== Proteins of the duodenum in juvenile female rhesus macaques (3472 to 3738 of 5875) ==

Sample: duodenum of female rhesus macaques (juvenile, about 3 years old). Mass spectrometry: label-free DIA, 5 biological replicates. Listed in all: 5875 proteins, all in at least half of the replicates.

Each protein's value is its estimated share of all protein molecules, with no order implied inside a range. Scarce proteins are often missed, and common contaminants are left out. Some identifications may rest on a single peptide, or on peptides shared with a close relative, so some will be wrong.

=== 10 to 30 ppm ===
A0A0H4LJI9 (Immunglobulin light chain variable region); A0A1D5Q2M3; A0A1D5Q311; A0A1D5Q331; A0A1D5Q3P3; A0A1D5Q477; A0A1D5Q4C8; A0A1D5Q4K9; A0A1D5Q8L9; A0A1D5Q8Z6; A0A1D5QA16; A0A1D5QAW8; A0A1D5QB80; A0A1D5QCE9; A0A1D5QEH5; A0A1D5QEL7; A0A1D5QFG2; A0A1D5QHZ2; A0A1D5QIY5; A0A1D5QJG0; A0A1D5QKR4; A0A1D5QMC0; A0A1D5QMH5; A0A1D5QPJ3; A0A1D5QTQ5; A0A1D5QU76 (Enolase-phosphatase 1); A0A1D5QV93; A0A1D5QWA3; A0A1D5QZN6; A0A1D5R0U8.
A0A1D5R4B0; A0A1D5R5Y0; A0A1D5R698; A0A1D5R7G8; A0A1D5R848; A0A1D5RGJ9; A0A1D5RL55; ABCD1 (ATP binding cassette subfamily D member 1); ABCF2 (ATP binding cassette subfamily F member 2); ABR (Active breakpoint cluster region-related protein); ACOT11 (Acyl-CoA thioesterase 11); ACP6 (Lysophosphatidic acid phosphatase type 6); AEBP1 (Adipocyte enhancer-binding protein 1); AGA (N(4)-(Beta-N-acetylglucosaminyl)-L-asparaginase); AIF1 (Allograft inflammatory factor 1); ARFGEF2 (ADP ribosylation factor guanine nucleotide exchange factor 2); ARHGEF12 (Rho guanine nucleotide exchange factor 12); ARIH1 (E3 ubiquitin-protein ligase ARIH1); ATP5SL (Distal membrane-arm assembly complex protein 2); ATP6V1C1 (V-type proton ATPase subunit C); ATP6V1D (V-type proton ATPase subunit D); BABAM1 (BRISC and BRCA1-A complex member 1); BCAS1 (Brain enriched myelin associated protein 1); BET1L (BET1-like protein); BICD2 (BICD cargo adaptor 2); BTK (Mitochondrial import inner membrane translocase subunit); BZW2 (eIF5-mimic protein 1); C12H2orf76 (Chromosome 12 C2orf76 homolog); C4H6orf47 (Protein G4); CAB39 (Calcium-binding protein 39).
CALB2 (Calretinin); CAPS (Calcyphosin); CC2D1A (Coiled-coil and C2 domain-containing protein 1A); CD163 (Scavenger receptor cysteine-rich type 1 protein M130); CD82 (Tetraspanin); CDC73 (Parafibromin); CDS1 (Phosphatidate cytidylyltransferase); CERT1 (Ceramide transfer protein); CFH-L (Complement factor H-like protein); COA5 (Cytochrome c oxidase assembly factor 5); COMMD6 (COMM domain-containing protein 6); CREBBP (histone acetyltransferase); CSNK1D (non-specific serine/threonine protein kinase); DAPK3 (non-specific serine/threonine protein kinase); DCAKD (Dephospho-CoA kinase domain-containing protein); DCUN1D1 (DCN1-like protein); DHRS3 (Short-chain dehydrogenase/reductase 3); DPH5 (diphthine methyl ester synthase); DYNLT1 (Dynein light chain Tctex-type 1); EFEMP2 (EGF-containing fibulin-like extracellular matrix protein 2); EGK_01630 (Transport and Golgi organization protein 1 homolog); EGK_02109 (Nidogen-1); EGK_02467 (Ubiquinol-cytochrome c chaperone domain-containing protein); EGK_02655 (Unc-112-related protein 1); EGK_03210 (Arylsulfatase A); EGK_03871 (Protein MON2 homolog); EGK_04221 (Phospholipase B-like); EGK_04305 (Zinc finger CCHC domain-containing protein 8); EGK_05604 (Large ribosomal subunit protein uL30m); EGK_09369 (Exosome complex exonuclease RRP44).
EGK_10312 (Hexosyltransferase); EGK_10842 (Sulfotransferase); EGK_11226 (Oxygen-dependent coproporphyrinogen-III oxidase, mitochondrial); EGK_13124 (Mitochondrial inner membrane m-AAA protease component paraplegin); EGK_18054 (Importin N-terminal domain-containing protein); EGK_19405 (Nucleolar GTP-binding protein 1); EGK_19708 (Catechol O-methyltransferase domain-containing protein 1); EGK_21453 (Ig-like domain-containing protein); EIF2D (Eukaryotic translation initiation factor 2D); EIF4EBP3 (Eukaryotic translation initiation factor 4E binding protein 3); ELP5 (Elongator complex protein 5); EMC4 (ER membrane protein complex subunit 4); ENDOD1 (Endonuclease domain containing 1); EXOC8 (Exocyst complex component 8); F6PWV4; F6R5H2; F6REZ4; F6RVB4; F6T381; F6T6V4; F6TFA1; F6TLR3; F6U0I9; F6V6S9; F6YRM1; F7C564; F7CDY6; F7D9S4; F7DE36; F7FQQ0.
F7HGX9; F7HKB4; F7HPR8; FAM83F (Family with sequence similarity 83 member F); FBLIM1 (Filamin-binding LIM protein 1); FMR1 (Fragile X messenger ribonucleoprotein 1); FRYL (FRY like transcription coactivator); G6PC3 (Glucose-6-phosphatase); GAA (Lysosomal alpha-glucosidase); GABARAPL2 (Gamma-aminobutyric acid receptor-associated protein-like 2); GBP1 (Interferon-induced guanylate-binding protein 1); GOLGA5 (Golgin subfamily A member 5); GPAT3 (Glycerol-3-phosphate acyltransferase 3); GSDMD (Gasdermin D); GUCY1A1 (Guanylate cyclase soluble subunit alpha-1); H9FN79; HDAC6 (Protein deacetylase HDAC6); HDDC2 (HD domain containing 2); HEATR3 (HEAT repeat-containing protein 3); HIC2 (Hypermethylated in cancer 2 protein); HIP1R (Huntingtin-interacting protein 1-related protein); HMBS (Porphobilinogen deaminase); HNF4G (Hepatocyte nuclear factor 4 gamma); HPCAL1 (Hippocalcin-like protein 1); HPGDS (Hematopoietic prostaglandin D synthase); IGF2BP2 (Insulin-like growth factor 2 mRNA-binding protein 2); IRF2BP2 (Interferon regulatory factor 2 binding protein 2); ITIH5 (Inter-alpha-trypsin inhibitor heavy chain H5 isoform 1); ITSN1 (Intersectin-1); LACTB (Serine beta-lactamase-like protein LACTB, mitochondrial).
LARP1 (La ribonucleoprotein 1, translational regulator); LCMT1 (Leucine carboxyl methyltransferase 1); LCN2 (Neutrophil gelatinase-associated lipocalin); LGALS8 (Galectin); LIPT2 (Octanoyl-[acyl-carrier-protein]:protein N-octanoyltransferase LIPT2, mitochondrial); LNPEP (Leucyl-cystinyl aminopeptidase); LOC114674453 (AAA+ ATPase domain-containing protein); LOC695267 (Supervillin); LOC697670 (Endosome/lysosome-associated apoptosis and autophagy regulator 1); LOC722431 (Peptidase S1 domain-containing protein); LRRC57 (Leucine-rich repeat-containing protein 57); LTC4S (Leukotriene C4 synthase); MAD1L1 (Mitotic spindle assembly checkpoint protein MAD1); Mamu-DPA1 (MHC class II antigen); MAP7D1 (MAP7 domain-containing protein 1); MAPKAPK2 (non-specific serine/threonine protein kinase); MAPT (Microtubule-associated protein); MEMO1 (Protein MEMO1); METAP1 (Methionine aminopeptidase); MIA2 (Melanoma inhibitory activity protein 2); MIA3 (Transport and Golgi organization protein 1 homolog); MRPS31 (Small ribosomal subunit protein mS31); MRPS35 (28S ribosomal protein S35, mitochondrial isoform 1); MSRB3 (Peptide-methionine (R)-S-oxide reductase); MTCH1 (Mitochondrial carrier homolog 1); NAXD (ATP-dependent (S)-NAD(P)H-hydrate dehydratase); NCEH1 (Neutral cholesterol ester hydrolase 1); NFIB (Nuclear factor 1); NFKB1 (Nuclear factor NF-kappa-B p105 subunit); NFS1 (Cysteine desulfurase).
NSUN2 (tRNA (cytosine(34)-C(5))-methyltransferase); NUP153 (Nuclear pore complex protein Nup153); NUP188 (Nucleoporin NUP188); NUP214 (Nuclear pore complex protein Nup214); NUP43 (Nucleoporin 43); NXT2 (NTF2-related export protein 2 isoform 1); PALM2AKAP2 (PALM2 and AKAP2 fusion); PDE5A (Phosphodiesterase); PDPR (Pyruvate dehydrogenase phosphatase regulatory subunit, mitochondrial); PFDN4 (Prefoldin subunit 4); PLEKHA6 (Pleckstrin homology domain containing A6); PLEKHF1 (Pleckstrin homology domain-containing family F member 1); PLIN4 (Perilipin 4); POLR2I (DNA-directed RNA polymerase subunit); PPFIBP2 (PPFIA binding protein 2); PPIP5K2 (Inositol hexakisphosphate and diphosphoinositol-pentakisphosphate kinase); PPM1B (Protein phosphatase 1B); PPME1 (Protein phosphatase methylesterase 1); PPOX (Protoporphyrinogen oxidase); PPP2R5B (Serine/threonine-protein phosphatase 2A 56 kDa regulatory subunit); PPP2R5E (Serine/threonine-protein phosphatase 2A 56 kDa regulatory subunit); PSMB5 (Proteasome subunit beta); PSMG3 (Proteasome assembly chaperone 3); PTER (N-acetyltaurine hydrolase); PTK7 (Inactive tyrosine-protein kinase 7); PTPRCAP (Protein tyrosine phosphatase receptor type C associated protein); PTRHD1 (peptidyl-tRNA hydrolase); PYCARD (Apoptosis-associated speck-like protein containing a CARD); Q9GLE0 (UDP-glucuronosyltransferase); RABEP1 (Rab GTPase-binding effector protein 1).
RBM25 (RNA-binding protein 25); RHOB (Rho-related GTP-binding protein RhoB); RIC8A (Synembryn); RNASEH2A (Ribonuclease); RNF130 (Ring finger protein 130); RNF5 (E3 ubiquitin-protein ligase RNF); RP2 (Protein XRP2); S100B (Protein S100); SAMD9L (Sterile alpha motif domain-containing protein 9-like); SCAMP3 (Secretory carrier-associated membrane protein); SCGN (Secretagogin); SEPHS1 (Selenide, water dikinase 1); SETD7 (Histone-lysine N-methyltransferase SETD7); SGCE (Epsilon-sarcoglycan); SLC1A5 (Amino acid transporter); SLC41A1 (Ras-related protein Rab); SLC6A19 (Transporter); SMARCE1 (SWI/SNF-related matrix-associated actin-dependent regulator of chromatin subfamily E member 1); SPON1 (Spondin-1); SPTLC2 (serine C-palmitoyltransferase); STK10 (non-specific serine/threonine protein kinase); STRN3 (Striatin-3); SUPT4H1 (Transcription elongation factor SPT4); SURF2 (Surfeit 2); SZT2 (SZT2 subunit of KICSTOR complex); TANGO2 (Transport and golgi organization 2 homolog); TBC1D24 (N-acetylglucosamine-6-phosphate deacetylase); TBC1D2B (TBC1 domain family member 2B); THOC6 (THO complex subunit 6); TNPO3 (Transportin-3).
TRIM47 (E3 ubiquitin-protein ligase TRIM47); TRIOBP (TRIO and F-actin binding protein); TRMT5 (tRNA (guanine(37)-N1)-methyltransferase); TRPM7 (Signal peptide peptidase-like 2A); TSC22D1 (TSC22 domain family protein 1); UBA5 (Ubiquitin-like modifier-activating enzyme 5); VNN2 (Vanin 2); VPS45 (Vacuolar protein sorting-associated protein 45); WDR37 (WD repeat-containing protein 37); YIPF3 (Protein YIPF3); YIPF6 (Protein YIPF).

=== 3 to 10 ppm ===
A0A1D5RL12; AKAP7 (A-kinase anchoring protein 7); COMMD9 (COMM domain containing 9); DMAC2L (ATP synthase subunit s, mitochondrial); EGK_06026 (Vacuolar protein sorting-associated protein 51 homolog); EGK_12043 (RING-box protein 2); F6SNN4 (dihydrofolate reductase); F6V332; F7FLB4; F7H813; FMNL2 (Formin like 2); HARS2 (histidine--tRNA ligase); HBS1L (HBS1-like protein); KIAA1468 (RAB11-binding protein RELCH); PIP4K2C (Phosphatidylinositol 5-phosphate 4-kinase type-2 gamma); SEH1L (Nucleoporin SEH1).